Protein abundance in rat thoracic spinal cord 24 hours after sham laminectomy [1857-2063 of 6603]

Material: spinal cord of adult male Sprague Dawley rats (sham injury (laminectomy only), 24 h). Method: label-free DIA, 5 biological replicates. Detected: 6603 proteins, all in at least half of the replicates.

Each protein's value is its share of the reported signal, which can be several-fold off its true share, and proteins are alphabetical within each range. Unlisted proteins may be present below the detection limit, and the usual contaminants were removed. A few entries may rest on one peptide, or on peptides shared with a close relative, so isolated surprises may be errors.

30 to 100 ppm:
- AABR07009572.1 – small monomeric GTPase
- Aamdc – Mth938 domain-containing protein
- Abcg3l1 – ATP-binding cassette, sub-family G (WHITE), member 3-like 1
- Ablim2 – Actin-binding LIM protein 2
- Abraxas2 – Abraxas 2, BRISC complex subunit
- AC132020.1 – 28S ribosomal protein S36, mitochondrial
- Actn1 – Alpha-actinin-1
- Actr10 – Actin-related protein 10
- Adcyap1r1 – Pituitary adenylate cyclase-activating polypeptide type I receptor
- Adprh – ADP-ribosylhydrolase ARH1
- Adrm1 – Proteasomal ubiquitin receptor ADRM1
- Agps – Alkyldihydroxyacetonephosphate synthase, peroxisomal
- Ahcyl2 – Adenosylhomocysteinase-like 2
- Alad – Delta-aminolevulinic acid dehydratase
- Aldh1a1 – Aldehyde dehydrogenase 1A1
- Amt – Aminomethyltransferase
- Anapc7 – Anaphase-promoting complex subunit 7
- Anp32a – Acidic leucine-rich nuclear phosphoprotein 32 family member A
- Ap3d1 – AP-3 complex subunit delta-1
- Ap3m1 – AP-3 complex subunit mu-1
- Apbb1 – Amyloid beta precursor protein binding family B member 1
- Apmap – Adipocyte plasma membrane-associated protein
- Arl8a – ADP-ribosylation factor like GTPase 8A
- Atp6v0c – V-type proton ATPase 16 kDa proteolipid subunit c
- Atp9a – Phospholipid-transporting ATPase
- Avil – Advillin
- C2cd5 – C2 domain-containing protein 5
- Cacnb3 – Voltage-dependent L-type calcium channel subunit beta-3
- Camsap1 – Calmodulin-regulated spectrin-associated protein 1
- Cand2 – Cullin-associated NEDD8-dissociated protein 2
- Cars2 – Probable cysteine--tRNA ligase, mitochondrial
- Caskin1 – Caskin-1
- Cavin2 – Caveolae-associated protein 2
- Cd99l2 – CD99 antigen-like protein 2
- Cdh2 – Cadherin-2
- Cds2 – Phosphatidate cytidylyltransferase 2
- Chordc1 – Cysteine and histidine-rich domain-containing protein 1
- Clip2 – CAP-Gly domain-containing linker protein 2
- Cnnm2 – Metal transporter CNNM2
- Coa3 – Cytochrome c oxidase assembly factor 3
- Copb1 – Coatomer subunit beta
- Coro1a – Coronin-1A
- Cox6a1 – Cytochrome c oxidase subunit 6A1, mitochondrial
- Cpd – Carboxypeptidase D
- Cplx2 – Complexin-2
- Cpne2 – Copine-2
- Cpt1a – Carnitine O-palmitoyltransferase 1, liver isoform
- Crat – Carnitine O-acetyltransferase
- Crybg3 – Crystallin beta-gamma domain containing 3
- Csde1 – Cold shock domain-containing protein E1
- Ctnna3 – Catenin alpha 3
- Cul2 – Cullin-2
- Dhodh – Dihydroorotate dehydrogenase (quinone), mitochondrial
- Dhx15 – ATP-dependent RNA helicase DHX15
- Dnaja3 – DnaJ homolog subfamily A member 3, mitochondrial
- Dnajb4 – DnaJ heat shock protein family (Hsp40) member B4
- Dpp7 – Dipeptidyl peptidase 2
- Dpp9 – dipeptidyl-peptidase IV
- Dtna – Dystrobrevin
- Dync2li1 – Cytoplasmic dynein 2 light intermediate chain 1
- Echdc2 – Enoyl CoA hydratase domain containing 2
- Efl1 – Elongation factor-like GTPase 1
- Eftud2 – 116 kDa U5 small nuclear ribonucleoprotein component
- Eif2s1 – Eukaryotic translation initiation factor 2 subunit 1
- Eif4g3 – Eukaryotic translation initiation factor 4 gamma, 3
- Elavl3 – ELAV-like protein
- Elovl5 – Very long chain fatty acid elongase 5
- Eml4 – Echinoderm microtubule-associated protein-like 4
- ENSRNOG00000064901 – Large ribosomal subunit protein eL21
- Erp44 – Endoplasmic reticulum resident protein 44
- Ethe1 – Persulfide dioxygenase ETHE1, mitochondrial
- Faah – Fatty-acid amide hydrolase 1
- Fam210a – Protein FAM210A
- Far1 – Fatty acyl-CoA reductase 1
- Fech – Ferrochelatase
- Fnta – Protein farnesyltransferase/geranylgeranyltransferase type-1 subunit alpha
- Fxn – Frataxin, mitochondrial
- Gabarapl2 – Gamma-aminobutyric acid receptor-associated protein-like 2
- Gapvd1 – GTPase-activating protein and VPS9 domain-containing protein 1
- Gde1 – Glycerophosphodiester phosphodiesterase 1
- Gdpd1 – Lysophospholipase D GDPD1
- Gjc2 – Gap junction gamma-2 protein
- Gsk3a – Glycogen synthase kinase-3 alpha
- Hdlbp – Vigilin
- Hgs – Hepatocyte growth factor-regulated tyrosine kinase substrate
- Hnrnpr – Heterogeneous nuclear ribonucleoprotein Q
- Hspa12b – Heat shock protein family A (Hsp70) member 12B
- Ilf3 – Interleukin enhancer-binding factor 3
- Ilk – Scaffold protein ILK
- Inpp5f – Inositol polyphosphate-5-phosphatase F
- Iscu – Iron-sulfur cluster assembly enzyme ISCU
- Ist1 – IST1 homolog
- Itih3 – Inter-alpha-trypsin inhibitor heavy chain H3
- Josd2 – Josephin-2
- Kbtbd11 – Kelch repeat and BTB domain containing 11
- Kif1a – Kinesin-like protein KIF1A
- Klc4 – Kinesin light chain 4
- Lama4 – Laminin subunit alpha-4
- Lamb2 – Laminin subunit beta-2
- Lgals3 – Galectin-3
- Lin7c – Protein lin-7 homolog C
- Lman2 – Lectin, mannose-binding 2
- Lynx1 – Ly-6/neurotoxin-like protein 1
- Lypla2 – Acyl-protein thioesterase 2
- Man2c1 – Alpha-mannosidase 2C1
- Mapk10 – Mitogen-activated protein kinase 10
- Mapre1 – Microtubule-associated protein RP/EB family member 1
- Mccc2 – Methylcrotonoyl-CoA carboxylase beta chain, mitochondrial
- Mcu – Calcium uniporter protein
- Mecp2 – Methyl-CpG-binding protein 2
- Mfn2 – Mitofusin-2
- Mlst8 – Target of rapamycin complex subunit LST8
- Msra – Mitochondrial peptide methionine sulfoxide reductase
- Msto1 – Misato mitochondrial distribution and morphology regulator 1
- Mtr – Methionine synthase
- Myh4 – Myosin-4
- Nceh1 – Neutral cholesterol ester hydrolase 1
- Ndufaf2 – NADH:ubiquinone oxidoreductase complex assembly factor 2
- Ndufv3 – NADH dehydrogenase [ubiquinone] flavoprotein 3, mitochondrial
- Nfs1 – Cysteine desulfurase
- Nme3 – Nucleoside diphosphate kinase
- Nova1 – RNA-binding protein Nova-1
- Pcna – Proliferating cell nuclear antigen
- Pdcd5 – Programmed cell death protein 5
- Pdpk1 – 3-phosphoinositide-dependent protein kinase 1
- Pdzd8 – PDZ domain-containing protein 8
- Pef1 – Peflin
- Pfdn5 – Prefoldin subunit 5
- Pgls – 6-phosphogluconolactonase
- Pgm5 – Phosphoglucomutase-like protein 5
- Pikfyve – 1-phosphatidylinositol 3-phosphate 5-kinase
- Pip4k2b – Phosphatidylinositol 5-phosphate 4-kinase type-2 beta
- Plgrkt – Plasminogen receptor (KT)
- Plod3 – Multifunctional procollagen lysine hydroxylase and glycosyltransferase LH3
- Plxna1 – Plexin-A1
- Ppp2r5b – Serine/threonine-protein phosphatase 2A 56 kDa regulatory subunit beta isoform
- Prelid3a – PRELI domain containing 3A
- Prkca – Protein kinase C alpha type
- Prkce – Protein kinase C epsilon type
- Prkra – Interferon-inducible double-stranded RNA-dependent protein kinase activator A
- Psmd4 – 26S proteasome non-ATPase regulatory subunit 4
- Psmd5 – 26S proteasome non-ATPase regulatory subunit 5
- Psmd7 – 26S proteasome non-ATPase regulatory subunit 7
- Pter – N-acetyltaurine hydrolase
- Ptpra – Receptor-type tyrosine-protein phosphatase alpha
- Ralgapa1 – Ral GTPase-activating protein subunit alpha-1
- Ranbp1l1 – Ran-specific GTPase-activating protein
- Rbmx – RNA-binding motif protein, X chromosome
- Rdh13 – NADP-retinol dehydrogenase
- Rdx – Radixin
- Reep6 – Receptor expression-enhancing protein 6
- Ret – Proto-oncogene tyrosine-protein kinase receptor Ret
- Rhoc – Ras homolog family member C
- Rnd2 – Rho family GTPase 2
- Rnf214 – Ring finger protein 214
- Rnmt – mRNA cap guanine-N(7) methyltransferase
- Rph3a – Rabphilin-3A
- Rpl13a – Large ribosomal subunit protein uL13
- Rpl4 – Large ribosomal subunit protein uL4
- Rras2 – RAS related 2
- Rtca – RNA 3'-terminal phosphate cyclase
- Sarm1 – NAD(+) hydrolase SARM1
- Scg2 – Secretogranin-2
- Scrib – Protein scribble homolog
- Scrn3 – Secernin 3
- Sec13 – Protein SEC13 homolog
- Sec14l2 – SEC14-like protein 2
- Set – Protein SET
- Sgtb – Small glutamine-rich tetratricopeptide repeat-containing protein beta
- Sh3bgrl2 – SH3 domain-binding glutamic acid-rich-like protein
- Sirt5 – NAD-dependent protein deacylase sirtuin-5, mitochondrial
- Slc27a4 – Arachidonate--CoA ligase
- Slk – STE20-like serine/threonine-protein kinase
- Smap1 – Small ArfGAP 1
- Smarcb1 – SWI/SNF-related matrix-associated actin-dependent regulator of chromatin subfamily B member 1
- Snph – Syntaphilin
- Sparcl1 – SPARC-like protein 1
- Spast – Spastin
- Spon1 – Spondin-1
- Spr – Sepiapterin reductase
- Srcin1 – SRC kinase signaling inhibitor 1
- Ssr1 – Translocon-associated protein subunit alpha
- Stx18 – Syntaxin-18
- Sugt1 – Protein SGT1 homolog
- Sumo3 – Small ubiquitin-related modifier 3
- Sun2 – Sad1 and UNC84 domain containing 2
- Tbcb – Tubulin-folding cofactor B
- Them4 – Acyl-coenzyme A thioesterase THEM4
- Timm50 – Mitochondrial import inner membrane translocase subunit TIM50
- Tm9sf2 – Transmembrane 9 superfamily member 2
- Tmed7 – Transmembrane emp24 domain-containing protein 7
- Tmem205 – Transmembrane protein 205
- Tmpo – Lamina-associated polypeptide 2, isoform beta
- Tmx1 – Thioredoxin-related transmembrane protein 1
- Tnc – Tenascin
- Tomm40 – Mitochondrial import receptor subunit TOM40 homolog
- Trappc8 – Trafficking protein particle complex subunit 8
- Trim28 – Transcription intermediary factor 1-beta
- Uba3 – NEDD8-activating enzyme E1 catalytic subunit
- Ube3a – Ubiquitin-protein ligase E3A
- Ube4a – Ubiquitin conjugation factor E4 A
- Ube4b – Ubiquitin conjugation factor E4
- Unc13a – Protein unc-13 homolog A
- Vps45 – Vacuolar protein sorting-associated protein 45
- Washc5 – WASH complex subunit 5
- Wdfy3 – WD repeat and FYVE domain-containing protein 3
- Xpnpep1 – Xaa-Pro aminopeptidase 1